# Isovaleryl-CoA dehydrogenase, mitochondrial (IVD) in Homo sapiens (entries 1 to 232 of 931)

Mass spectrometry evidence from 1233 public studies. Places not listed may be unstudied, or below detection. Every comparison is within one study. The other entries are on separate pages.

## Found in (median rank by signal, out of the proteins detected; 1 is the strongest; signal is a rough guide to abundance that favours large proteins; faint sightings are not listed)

prostate tumor orthograft (Homo sapiens with Mus musculus)	#66 of 3000 (1 study)
differentiated neurons	#120 of 3200 (1 study)
primary hepatocytes	#200 of 4900 (3 studies, 140 to 400)
kidney tubulointerstitium	#290 of 6800 (1 study)
mammary xenograft tumor (Homo sapiens with Mus musculus)	#320 of 8100 (1 study)
kidney tubules	#300 of 5000 (1 study)
right ventricle myocardium	#230 of 2600 (1 study)
thyroid gland	#290 of 4000 (3 studies, 270 to 510)
hepatocytes	#290 of 3500 (7 studies, 170 to 430)
liver	#340 of 4700 (21 studies, middle half 300 to 490)
cardiac organoids	#390 of 5200 (2 studies, 270 to 510)
prostate cancer organoids	#460 of 7100 (1 study)
skin tumor	#460 of 6500 (1 study)
retinal pigment epithelium	#490 of 7100 (1 study)
pheochromocytoma cells	#360 of 3600 (1 study)
skin-derived mast cells	#410 of 4100 (1 study)
myocardium	#340 of 2800 (1 study)
valve interstitial cells	#560 of 7600 (1 study)
HepaRG cells	#310 of 2200 (3 studies, 86 to 360)
hepatocyte spheroids	#370 of 3200 (3 studies, 200 to 380)
fibroblasts (Homo sapiens with Human betaherpesvirus 5)	#570 of 6900 (1 study)
left ventricle	#490 of 5000 (5 studies, 420 to 800)
LS180 cells	#730 of 11000 (1 study)
skin mast cells	#380 of 2900 (1 study)
right atrium	#510 of 5200 (2 studies, 420 to 590)
left ventricle myocardium	#370 of 2700 (2 studies, 250 to 490)
kidney	#370 of 2700 (10 studies, middle half 320 to 380)
pancreatic neuroendocrine neoplasm	#590 of 7000 (1 study)
kidney cortex	#490 of 4600 (2 studies, 350 to 630)
proximal tubular epithelial cells	#580 of 6400 (1 study)
interventricular septum	#540 of 5400 (1 study)
left atrium	#540 of 5300 (1 study)
acute myeloid leukemia cells	#480 of 4300 (1 study)
brain organoids (Homo sapiens with Oropouche virus)	#540 of 5200 (1 study)
astrocytes (Homo sapiens with Human immunodeficiency virus 1 with Severe acute respiratory syndrome coronavirus 2)	#600 of 5600 (1 study)
occipital artery	#520 of 4200 (1 study)
PEO1 cells	#640 of 6300 (1 study)
adipose tissue mast cells	#440 of 3000 (1 study)
epithelial cells	#430 of 2900 (1 study)
GSC456 glioblastoma stem cells	#680 of 7000 (1 study)
intervertebral disc (Homo sapiens with Mycobacterium tuberculosis)	#310 of 1400 (1 study)
astrocytes (Homo sapiens with Severe acute respiratory syndrome coronavirus 2)	#620 of 5600 (1 study)
ME-1 cells	#640 of 5800 (1 study)
Flp-In T-REx 293 cells	#770 of 8300 (1 study)
induced hepatocytes	#650 of 5900 (1 study)
prostate	#430 of 2500 (3 studies, 270 to 1200)
granulosa cells	#540 of 4000 (4 studies, 400 to 1500)
liver metastasis	#740 of 7000 (1 study)
LNCaP cells	#620 of 5000 (8 studies, middle half 480 to 980)
ReN-derived astrocytes	#440 of 2300 (1 study)
neuroepithelial stem cells	#520 of 3200 (1 study)
TT cells	#820 of 8100 (1 study)
pericytes	#750 of 6500 (1 study)
chronic lymphocytic leukemia cells	#580 of 3800 (3 studies, 480 to 600)
colon goblet cells	#770 of 6800 (1 study)
bone marrow plasma cells	#660 of 4900 (2 studies, 610 to 710)
colorectal adenoma	#680 of 5200 (2 studies, 570 to 790)
adrenal gland	#750 of 6300 (3 studies, 360 to 860)
pancreas	#650 of 4500 (5 studies, 410 to 1000)
CD34+ hematopoietic stem/progenitor cells	#800 of 7000 (1 study)
iPSC-derived macrophages	#670 of 4500 (4 studies, 580 to 820)
AML cells	#770 of 5800 (4 studies, 440 to 1100)
liver spheroids	#610 of 3700 (2 studies, 430 to 800)
heart	#530 of 2800 (5 studies, 440 to 880)
pancreatic islets	#780 of 5800 (2 studies, 560 to 990)
iPSC-derived microglia	#710 of 4800 (4 studies, 340 to 1200)
iPSC-derived astrocytes	#860 of 6800 (4 studies, 200 to 1500)
LX-2 cells	#890 of 7300 (2 studies, 880 to 900)
KM12C cells	#860 of 6800 (1 study)
stem cell-derived cardiomyocyte aggregates	#660 of 4000 (1 study)
2-cell embryo	#830 of 6100 (1 study)
choroid plexus organoids	#840 of 6300 (1 study)
LGG275 astrocytoma cells	#780 of 5300 (1 study)
imBMEP-A cells	#640 of 3500 (1 study)
TEX cells	#890 of 6800 (1 study)
heart left ventricle	#600 of 3100 (5 studies, 400 to 890)
right atrial appendage	#680 of 3900 (1 study)
olfactory mucosa	#630 of 3300 (1 study)
iPSC-derived astrocytes (Homo sapiens with JC polyomavirus)	#960 of 7600 (1 study)
T47D cells	#720 of 4300 (8 studies, middle half 650 to 780)
soleus muscle	#760 of 4700 (2 studies, 460 to 1000)
SU.86.86 cells	#990 of 7900 (1 study)
temporal artery	#720 of 4200 (1 study)
substantia nigra	#770 of 4800 (3 studies, 710 to 1000)
AML blasts	#840 of 5800 (2 studies, 770 to 920)
low-grade serous ovarian carcinoma cell lines	#840 of 5500 (1 study)
mobilized peripheral blood CD34+ cells	#1000 of 8300 (1 study)
ML-2 cells	#880 of 5800 (1 study)
prostate cancer cells	#980 of 7100 (3 studies, 370 to 1000)
rectal cancer	#740 of 4000 (1 study)
pluripotent stem cells	#880 of 5600 (1 study)
H1299 cells	#1000 of 7300 (3 studies, 810 to 1800)
cultured adipocytes	#910 of 6000 (1 study)
HepG2 cells	#910 of 6000 (20 studies, middle half 700 to 1200)
Caco-2 cells	#820 of 4900 (6 studies, 540 to 3300)
medulloblastoma tumor	#1100 of 8300 (1 study)
ovarian tumor	#1000 of 7300 (3 studies)
peripheral blood leukocytes	#760 of 4100 (1 study)
bronchoalveolar lavage fluid	#820 of 4600 (1 study)
germinal vesicle oocytes	#940 of 6000 (1 study)
honeycomb cyst airway	#730 of 3500 (1 study)
peripheral blood leukemia cells	#920 of 5600 (3 studies, 750 to 1100)
brainstem	#780 of 4000 (1 study)
SiHa cells (Homo sapiens with Human papillomavirus type 16)	#770 of 3900 (1 study)
iPSC-derived retinal pigment epithelium	#1100 of 7600 (1 study)
endometrium	#780 of 4000 (1 study)
BT-474 cells	#950 of 5800 (4 studies, 690 to 1100)
transplanted colon organoids	#860 of 4700 (1 study)
HFFF-TERT fibroblasts (Homo sapiens with Human betaherpesvirus 5)	#1100 of 7000 (2 studies, 950 to 1200)
KURAMOCHI cells	#900 of 5100 (1 study)
differentiated neural progenitor cells	#970 of 5900 (1 study)
lymphoma cell lines	#1200 of 9100 (1 study)
SW1463 cells	#1200 of 8600 (1 study)
peripheral blood AML blasts	#950 of 5500 (1 study)
T2 cells	#880 of 4700 (1 study)
DKFZ-BT66 cells	#970 of 5700 (1 study)
NUGC-4 cells	#620 of 2300 (1 study)
tubulointerstitium	#460 of 1300 (1 study)
CD8+ T cell clones	#690 of 2800 (1 study)
Mast97 cells	#1200 of 8700 (1 study)
olfactory bulb	#720 of 3000 (2 studies, 700 to 730)
medulloblastoma	#1100 of 7700 (2 studies, 1100 to 1200)
GP2d cells	#1000 of 6200 (1 study)
MCF7 and T47D cells	#1100 of 7400 (1 study)
bone marrow leukemic blasts	#610 of 2200 (1 study)
leukemic stem/progenitor cells	#1200 of 7800 (1 study)
Huh7 cells (Homo sapiens with MERS coronavirus)	#1100 of 6900 (1 study)
myotubes	#800 of 3700 (2 studies, 370 to 1200)
metastatic pancreatic ductal adenocarcinoma tumor	#1100 of 7000 (1 study)
vertebra bone marrow	#980 of 5400 (1 study)
SET-2 cells	#1000 of 5900 (1 study)
exocrine pancreas	#1000 of 5800 (2 studies, 800 to 1200)
UPMM2 cells	#730 of 3000 (1 study)
astrocytes	#930 of 4800 (2 studies, 590 to 1300)
mammary epithelial and breast cancer cell lines	#880 of 4300 (1 study)
pelvis bone marrow	#1000 of 5500 (1 study)
SKOV3-IP1 cells	#1100 of 6300 (1 study)
midbrain organoids	#1100 of 6300 (1 study)
KM12SM cells	#1100 of 6700 (1 study)
umbilical cord blood	#640 of 2200 (1 study)
cerebral organoids	#1100 of 6100 (7 studies, 640 to 1500)
mesangial cells	#1100 of 6800 (1 study)
CHLA-266 cells	#720 of 2700 (1 study)
Huh7 cells (Homo sapiens with SARS coronavirus)	#1100 of 6500 (1 study)
nasal mucosa	#870 of 4000 (1 study)
LS174T cells	#950 of 4700 (2 studies, 820 to 1100)
KYSE-270 cells	#1300 of 8300 (1 study)
brown adipocytes	#770 of 3100 (1 study)
pericytes (Homo sapiens with Human immunodeficiency virus 1 with Severe acute respiratory syndrome coronavirus 2)	#1100 of 6500 (1 study)
iPSC-derived cardiac cells	#1200 of 6800 (1 study)
iPSC-derived neural cells	#1300 of 8300 (1 study)
iris	#740 of 2800 (1 study)
HCC1937 cells	#900 of 4100 (1 study)
intermediate monocytes	#900 of 4100 (1 study)
22Rv1 cells	#1000 of 5100 (8 studies, middle half 850 to 1400)
colorectal cancer organoids	#1100 of 6200 (3 studies, 520 to 2900)
ovarian carcinoma	#950 of 4400 (1 study)
NALM-6 cells	#1300 of 8100 (1 study)
pericytes (Homo sapiens with Severe acute respiratory syndrome coronavirus 2)	#1200 of 6500 (1 study)
platelets	#860 of 3500 (5 studies, 640 to 1400)
Hep3B2.1-7 cells	#1200 of 6600 (1 study)
cancer cell lines	#1200 of 6900 (2 studies, 920 to 1500)
NCI-H1975 cells	#1100 of 5500 (2 studies, 950 to 1200)
293T cells	#1300 of 7600 (1 study)
AGS cells	#1100 of 5300 (3 studies, 1000 to 1600)
OCI-AML2 cells	#1100 of 5200 (2 studies, 670 to 1500)
THP-1 macrophages (Homo sapiens with Vaccinia virus)	#1300 of 7200 (1 study)
C3A cells	#870 of 3400 (1 study)
adipocytes	#900 of 3700 (2 studies, 820 to 990)
skull bone marrow	#980 of 4300 (1 study)
gastric cancer cell lines	#1300 of 7500 (1 study)
143B cells	#1000 of 4500 (1 study)
293T cells (Homo sapiens with Severe acute respiratory syndrome coronavirus 2)	#1300 of 7600 (1 study)
RMG-1 cells	#760 of 2500 (1 study)
SW480 cells	#1300 of 6900 (7 studies, 550 to 3200)
colon	#1000 of 4400 (7 studies, 670 to 2600)
small airway	#780 of 2600 (1 study)
proximal colon	#600 of 1600 (1 study)
thoracic aorta	#1300 of 6800 (1 study)
oocytes	#670 of 1900 (1 study)
microglia	#1300 of 7200 (1 study)
placenta barrier model	#1300 of 7000 (1 study)
vertebral bone marrow	#420 of 760 (1 study)
thyroid	#680 of 1900 (3 studies, 560 to 910)
monocytes (Homo sapiens with Zika virus)	#820 of 2800 (1 study)
hepatic stellate cells	#1200 of 6400 (1 study)
HT-29 cells	#1300 of 7100 (6 studies, 670 to 3500)
synovial fibroblasts	#1200 of 6000 (1 study)
DKFZ-BT40 cells	#1200 of 5600 (1 study)
breast tumor	#1000 of 4100 (7 studies, 290 to 1400)
LS1034 cells	#1400 of 7900 (1 study)
iPSC-derived cardioids	#1100 of 4600 (1 study)
left atrial appendage	#730 of 2200 (1 study)
HFFF2 cells	#1300 of 6700 (1 study)
Panc 10.05 cells	#1200 of 5500 (1 study)
CD34+ bone marrow cells	#1000 of 4100 (1 study)
cortical neurons	#730 of 2200 (1 study)
Ishikawa cells	#1100 of 5400 (2 studies, 680 to 1600)
paraganglioma	#920 of 3500 (1 study)
prefrontal cortex	#1100 of 5100 (2 studies, 720 to 1500)
thymus	#870 of 3100 (1 study)
SNU-C5 cells (Homo sapiens with Escherichia coli)	#1500 of 9100 (1 study)
HLE-B3 cells	#1100 of 4600 (1 study)
peripheral blood mononuclear cells	#1200 of 5900 (5 studies, 630 to 1400)
temporal cortex	#1100 of 4800 (2 studies, 920 to 1300)
pancreatic tumor epithelium	#890 of 3200 (1 study)
BT12 cells	#770 of 2400 (1 study)
RH36 cells	#1000 of 4300 (1 study)
THP-1 cells (Homo sapiens with Semliki Forest virus)	#1100 of 4900 (1 study)
Merkel cell carcinoma xenograft tumor (Homo sapiens with Mus musculus)	#1700 of 11000 (1 study)
LNCaP AI cells	#1300 of 6700 (1 study)
PNT1A cells	#1200 of 5300 (1 study)
KG-1a cells	#1200 of 6000 (1 study)
adrenal medulla	#800 of 2400 (1 study)
IGROV1 cells	#1200 of 5200 (1 study)
induced pluripotent stem cells	#1400 of 7200 (19 studies, middle half 1000 to 1700)
brain	#1100 of 4700 (5 studies, 720 to 1500)
colon mucosa	#930 of 3300 (3 studies, 600 to 1000)
enteroids	#1300 of 6300 (1 study)
pancreatic duct-like organoids	#1200 of 5200 (2 studies)
T-ALL cells	#1100 of 4800 (2 studies, 640 to 1600)
bladder cancer cell lines	#1100 of 4900 (1 study)
MAST109 cells	#1500 of 8700 (1 study)
lung	#1000 of 4000 (8 studies, middle half 1000 to 1200)
lung alveoli	#680 of 1700 (1 study)
distal colon	#650 of 1600 (1 study)
HEK293T cells (Homo sapiens with Severe acute respiratory syndrome coronavirus 2)	#1200 of 5200 (1 study)
ovary	#990 of 3600 (2 studies, 760 to 1200)
NIH:OVCAR-3 cells	#1200 of 4900 (1 study)
JeKo-1 cells	#1200 of 5500 (1 study)
dorsolateral prefrontal cortex	#890 of 2800 (1 study)
jejunal enterocytes	#1300 of 6200 (1 study)